## Transcription factor bHLH129 (BHLH129), Arabidopsis thaliana [Q9ZW81]

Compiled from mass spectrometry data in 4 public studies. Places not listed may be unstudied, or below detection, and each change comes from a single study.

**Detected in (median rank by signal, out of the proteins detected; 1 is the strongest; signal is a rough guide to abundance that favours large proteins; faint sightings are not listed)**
* cultured cells	rank 3000 of 4700 (2 studies, 1500 to 4500)

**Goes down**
* whole seedlings of Arabidopsis thaliana Col-0 grown 3 days in the dark; 24 h white light vs 0 h (etiolated): 1.8× (n=3)
* whole seedlings of Arabidopsis thaliana Col-0 grown 3 days in the dark; 72 h white light vs 0 h (etiolated): 2.7× (n=3)
* whole seedlings of Arabidopsis thaliana Col-0 grown 3 days in the dark; 96 h white light vs 0 h (etiolated): 4.1× (n=3)

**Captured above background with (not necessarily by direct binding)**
* biotin-labelled streptavidin pull-downs from transgenic Arabidopsis thaliana seedlings expressing nuclear TurboID-YFP; histone H2B-TurboID pull-down vs nuclear TurboID-YFP control: 6.9× (n=3)